Targeted polar metabolites in BMP2-treated mouse articular chondrocytes (HILIC QTOF, negative mode)

Articular chondrocytes were isolated from the femoral heads of 3-week-old C57BL/6J mice, grown in culture and treated with bone morphogenetic protein 2 (BMP2). BMP2 and TGF-β1 act through partly opposing branches of the TGF-β superfamily, and an imbalance between them is used here to model osteoarthritic chondrocytes. A small panel of energy and amino acid metabolites was measured in cell extracts.

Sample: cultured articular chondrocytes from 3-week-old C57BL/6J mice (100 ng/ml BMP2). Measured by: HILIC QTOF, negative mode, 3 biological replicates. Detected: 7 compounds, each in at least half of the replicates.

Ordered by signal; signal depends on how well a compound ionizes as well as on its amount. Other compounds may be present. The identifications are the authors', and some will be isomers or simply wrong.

Glutamic acid; ATP; Aspartic acid; NAD+; Fumaric acid; NADP+; NADH.

Glutamate gives the strongest signal, followed by ATP. NAD+ reads well above NADH, which fits the largely oxidized state of the cytosolic NAD pool. Peak areas of different compounds depend partly on how well each ionizes, so the ranking is only a rough guide to relative amounts.